## Sideroflexin 5 (SFXN5), Sus scrofa

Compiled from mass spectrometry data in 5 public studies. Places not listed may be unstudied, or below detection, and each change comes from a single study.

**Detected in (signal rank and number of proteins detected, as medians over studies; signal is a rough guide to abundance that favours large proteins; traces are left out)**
• ileum	#770 of 3300 (1 study)
• caudate nucleus	#1700 of 5100 (1 study)
• liver	#2500 of 5600 (1 study)
• cerebral cortex	#2300 of 4600 (1 study)
• kidney	#2000 of 3300 (1 study)
• anterior pituitary cells	#3100 of 6400 (1 study)

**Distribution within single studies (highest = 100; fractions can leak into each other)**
• distal colon 100, proximal colon 74, jejunum 55